PCL6 – PHO85 cyclin-6, Saccharomyces cerevisiae

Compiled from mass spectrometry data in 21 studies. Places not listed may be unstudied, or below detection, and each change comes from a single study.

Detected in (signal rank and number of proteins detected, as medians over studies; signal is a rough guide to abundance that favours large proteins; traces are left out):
cultured cells: no. 2300 of 4100 (15 studies, middle half 2100 to 2600)

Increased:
wild-type Saccharomyces cerevisiae cells grown in SCD medium | rpn4 deletion vs wild type, both untreated | 1.7× (n=4)
whole-cell homogenate of Saccharomyces cerevisiae (strain SSY122) cells grown in SCD medium | 8 mM DTT (2 h) vs untreated | 2.8× (n=3)

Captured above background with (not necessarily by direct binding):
anti-GFP pull-downs from Saccharomyces cerevisiae cells expressing GFP or GFP-Sgt1 | GFP-Sgt1 pull-down vs GFP alone, at 30 °C | 2.3× (n=4)
anti-GFP pull-downs from phosphate-starved (8 h) Saccharomyces cerevisiae cells | Atg11-3GFP pull-down vs GFP alone | quantified only in Atg11-GFP (n=4)

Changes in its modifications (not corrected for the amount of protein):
S25 phosphorylation (P40038): Saccharomyces cerevisiae cells grown in SD medium | heat shock vs exponential growth, both untreated | 4.8× lower (n=3)
S281 phosphorylation (P40038): Saccharomyces cerevisiae BY4741 cells | starvation vs exponential growth | 2.3× higher (n=2)
S312 phosphorylation (P40038): Saccharomyces cerevisiae BY4741 cells | starvation vs exponential growth | 2.3× higher (n=2)